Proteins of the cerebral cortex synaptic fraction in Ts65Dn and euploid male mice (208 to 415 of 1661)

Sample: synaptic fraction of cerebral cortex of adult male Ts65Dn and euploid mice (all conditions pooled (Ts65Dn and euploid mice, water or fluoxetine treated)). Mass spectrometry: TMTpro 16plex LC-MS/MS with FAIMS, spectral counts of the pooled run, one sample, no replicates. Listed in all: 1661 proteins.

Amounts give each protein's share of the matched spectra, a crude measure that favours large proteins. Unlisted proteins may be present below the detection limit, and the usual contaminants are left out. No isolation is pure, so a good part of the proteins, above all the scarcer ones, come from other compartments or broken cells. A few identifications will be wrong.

| Rank | Gene name | Abundance (%) |
| --- | --- | --- |
| 208 | Tagln3 | 0.1 |
| 209 | Lsamp | 0.1 |
| 210 | Cct5 | 0.1 |
| 211 | Necap1 | 0.1 |
| 212 | Aldoc | 0.1 |
| 213 | Nefl | 0.1 |
| 214 | Pabpc1 | 0.1 |
| 215 | Atp2b1 | 0.1 |
| 216 | Hspa4l | 0.1 |
| 217 | Mpp2 | 0.1 |
| 218 | Gpi | 0.1 |
| 219 | Tcp1 | 0.1 |
| 220 | Gpr158 | 0.1 |
| 221 | Cox5a | 0.1 |
| 222 | Ncan | 0.1 |
| 223 | Septin6 | 0.1 |
| 224 | Efhd2 | 0.1 |
| 225 | Ldhb | 0.1 |
| 226 | Rpl13 | 0.1 |
| 227 | Gnb1 | 0.1 |
| 228 | Ddx5 | 0.097 |
| 229 | Hspa4 | 0.097 |
| 230 | Ap3b2 | 0.097 |
| 231 | Apoe | 0.097 |
| 232 | Lgi1 | 0.097 |
| 233 | Ncam1 | 0.097 |
| 234 | Arpc5l | 0.097 |
| 235 | Ndufa2 | 0.097 |
| 236 | Pcbp2 | 0.097 |
| 237 | Acat1 | 0.097 |
| 238 | Dpysl3 | 0.094 |
| 239 | Hsp90b1 | 0.094 |
| 240 | Hspa5 | 0.094 |
| 241 | Atp5pb | 0.094 |
| 242 | Pdhx | 0.094 |
| 243 | Mthfd1l | 0.094 |
| 244 | Gak | 0.094 |
| 245 | Uqcrfs1 | 0.094 |
| 246 | Add2 | 0.094 |
| 247 | Ndufa9 | 0.094 |
| 248 | Cand1 | 0.091 |
| 249 | Agap2 | 0.091 |
| 250 | Hspe1 | 0.091 |
| 251 | Slc3a2 | 0.091 |
| 252 | Idh3a | 0.091 |
| 253 | Cox4i1 | 0.091 |
| 254 | Pygb | 0.091 |
| 255 | Eif4a2 | 0.091 |
| 256 | Hnrnpu | 0.091 |
| 257 | Eif5a | 0.087 |
| 258 | Flot2 | 0.087 |
| 259 | Vcp | 0.087 |
| 260 | Mtch2 | 0.087 |
| 261 | Hsp90aa1 | 0.087 |
| 262 | Epb41l3 | 0.087 |
| 263 | Rab10 | 0.087 |
| 264 | Arhgef2 | 0.087 |
| 265 | Efr3b | 0.084 |
| 266 | Rab8b | 0.084 |
| 267 | Prdx1 | 0.084 |
| 268 | Capzb | 0.084 |
| 269 | Gabra1 | 0.084 |
| 270 | Iqsec2 | 0.084 |
| 271 | Ndufa7 | 0.084 |
| 272 | Sptbn4 | 0.084 |
| 273 | Rps3 | 0.084 |
| 274 | Ywhaq | 0.084 |
| 275 | Homer1 | 0.084 |
| 276 | Hip1r | 0.084 |
| 277 | Opa1 | 0.084 |
| 278 | Spta1 | 0.084 |
| 279 | Rab11b | 0.081 |
| 280 | Sdhb | 0.081 |
| 281 | Rims1 | 0.081 |
| 282 | Cit | 0.081 |
| 283 | Thy1 | 0.081 |
| 284 | Plcb1 | 0.081 |
| 285 | Basp1 | 0.081 |
| 286 | Rpsa | 0.081 |
| 287 | Macf1 | 0.081 |
| 288 | Hspa12a | 0.081 |
| 289 | Kbtbd11 | 0.081 |
| 290 | Add1 | 0.081 |
| 291 | Nipsnap1 | 0.081 |
| 292 | Gabbr2 | 0.081 |
| 293 | Rps18 | 0.081 |
| 294 | Dctn3 | 0.081 |
| 295 | Dnajc6 | 0.081 |
| 296 | Ndufv2 | 0.081 |
| 297 | Pdia3 | 0.078 |
| 298 | Skt | 0.078 |
| 299 | Icam5 | 0.078 |
| 300 | Ech1 | 0.078 |
| 301 | Kpnb1 | 0.078 |
| 302 | Napg | 0.078 |
| 303 | Dclk1 | 0.078 |
| 304 | Septin3 | 0.078 |
| 305 | Grin1 | 0.078 |
| 306 | Actn4 | 0.078 |
| 307 | Rps7 | 0.078 |
| 308 | Rrbp1 | 0.078 |
| 309 | Dlst | 0.078 |
| 310 | Rpl7a | 0.078 |
| 311 | Myh9 | 0.078 |
| 312 | Rpl8 | 0.078 |
| 313 | Dmtn | 0.078 |
| 314 | Hnrnpa2b1 | 0.075 |
| 315 | Ahcyl1 | 0.075 |
| 316 | Tkt | 0.075 |
| 317 | Phgdh | 0.075 |
| 318 | Hsph1 | 0.075 |
| 319 | Numbl | 0.075 |
| 320 | Opcml | 0.075 |
| 321 | Phactr1 | 0.075 |
| 322 | Dlg4 | 0.072 |
| 323 | Pi4ka | 0.072 |
| 324 | Ndufa4 | 0.072 |
| 325 | Lrp1 | 0.072 |
| 326 | Farsb | 0.072 |
| 327 | Atp5mg | 0.072 |
| 328 | Park7 | 0.072 |
| 329 | Matr3 | 0.072 |
| 330 | Dlgap3 | 0.072 |
| 331 | Sfxn5 | 0.072 |
| 332 | Septin8 | 0.072 |
| 333 | Sdha | 0.072 |
| 334 | Cyc1 | 0.072 |
| 335 | Gja1 | 0.069 |
| 336 | Nefm | 0.069 |
| 337 | Map1lc3a | 0.069 |
| 338 | Ppp3cb | 0.069 |
| 339 | Fech | 0.069 |
| 340 | Exoc8 | 0.069 |
| 341 | Tubb2a | 0.069 |
| 342 | Eef2 | 0.069 |
| 343 | Dlg3 | 0.069 |
| 344 | Vars1 | 0.069 |
| 345 | Pfn2 | 0.069 |
| 346 | Camk2d | 0.069 |
| 347 | Dpysl4 | 0.069 |
| 348 | Ndufv1 | 0.069 |
| 349 | Pgam1 | 0.069 |
| 350 | Ckap5 | 0.069 |
| 351 | Pa2g4 | 0.069 |
| 352 | Ywhab | 0.066 |
| 353 | Atp5mf | 0.066 |
| 354 | Uqcrq | 0.066 |
| 355 | Atp5pd | 0.066 |
| 356 | Cap2 | 0.066 |
| 357 | Ogdh | 0.066 |
| 358 | Septin2 | 0.066 |
| 359 | Cycs | 0.066 |
| 360 | Celf2 | 0.066 |
| 361 | Ndufa6 | 0.066 |
| 362 | Atp2a2 | 0.066 |
| 363 | Shank3 | 0.066 |
| 364 | Matn4 | 0.066 |
| 365 | Sgip1 | 0.066 |
| 366 | Chchd3 | 0.066 |
| 367 | Epb41l1 | 0.066 |
| 368 | Akr1a1 | 0.066 |
| 369 | Ajm1 | 0.066 |
| 370 | Fasn | 0.066 |
| 371 | Shmt2 | 0.066 |
| 372 | Afg3l2 | 0.066 |
| 373 | Lmna | 0.066 |
| 374 | Sf3b3 | 0.062 |
| 375 | Olfm2 | 0.062 |
| 376 | Dync1i1 | 0.062 |
| 377 | Syngr3 | 0.062 |
| 378 | Ddost | 0.062 |
| 379 | Sfpq | 0.062 |
| 380 | Nptn | 0.062 |
| 381 | Arpc2 | 0.062 |
| 382 | Map2k1 | 0.062 |
| 383 | Psmd11 | 0.062 |
| 384 | Ppfia3 | 0.062 |
| 385 | Ppp1r9b | 0.062 |
| 386 | Hycc2 | 0.062 |
| 387 | Abr | 0.062 |
| 388 | Nova2 | 0.062 |
| 389 | Ube2v2 | 0.062 |
| 390 | Ube2n | 0.059 |
| 391 | Shank2 | 0.059 |
| 392 | Rbm14 | 0.059 |
| 393 | Fbxo41 | 0.059 |
| 394 | Caskin1 | 0.059 |
| 395 | Clasp1 | 0.059 |
| 396 | Rps2 | 0.059 |
| 397 | Rpl29 | 0.059 |
| 398 | Sccpdh | 0.059 |
| 399 | Reep2 | 0.059 |
| 400 | Gda | 0.059 |
| 401 | Olfm1 | 0.059 |
| 402 | Atp6v1d | 0.059 |
| 403 | Bcan | 0.059 |
| 404 | Samm50 | 0.059 |
| 405 | Chmp2b | 0.059 |
| 406 | Macroh2a2 | 0.059 |
| 407 | Arpc1a | 0.059 |
| 408 | Lasp1 | 0.059 |
| 409 | Wdr37 | 0.059 |
| 410 | Dars1 | 0.059 |
| 411 | Rps9 | 0.059 |
| 412 | Pde2a | 0.059 |
| 413 | Lin7c | 0.059 |
| 414 | Add3 | 0.059 |
| 415 | Vps11 | 0.059 |